## Ubiquitin-conjugating enzyme E2 B (Ube2b), Rattus norvegicus

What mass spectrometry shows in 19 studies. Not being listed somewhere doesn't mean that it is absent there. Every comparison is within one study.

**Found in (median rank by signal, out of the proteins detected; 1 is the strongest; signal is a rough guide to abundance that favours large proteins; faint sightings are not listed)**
* heart — rank 1800 of 4300 (4 studies, 1200 to 2600)
* PC12 cells — rank 1900 of 3900 (1 study)
* ovary — rank 1600 of 2300 (1 study)
* skeletal muscle — rank 1700 of 2600 (2 studies, 1000 to 2300)
* testis — rank 1900 of 2900 (3 studies, 1400 to 3000)
* neocortex — rank 2200 of 3300 (1 study)
* cardiomyocytes — rank 2900 of 4700 (2 studies, 2200 to 3600)
* kidney — rank 3700 of 7600 (2 studies, 2600 to 4900)
* frontal cortex — rank 3000 of 4800 (1 study)
* INS-1 cells — rank 3200 of 4600 (1 study)
* bone marrow mesenchymal stromal cells — rank 4200 of 7300 (1 study)
* INS-1E cells — rank 5200 of 10000 (1 study)
* NR8383 cells — rank 4100 of 6000 (1 study)
* hippocampus — rank 5500 of 8500 (2 studies, 5400 to 5500)

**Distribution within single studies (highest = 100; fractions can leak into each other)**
* fractions of INS-1E cells: cytoplasm 100, whole 26, membranes 11

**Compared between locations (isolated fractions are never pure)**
* cytoplasm vs total lysate, in Rattus norvegicus INS-1E cells: 3x higher (n=3)
* membrane fraction vs total lysate, in Rattus norvegicus INS-1E cells: 2.4x lower (n=3)
* leg muscle vs kidney, in Rattus norvegicus: 3x higher (n=4)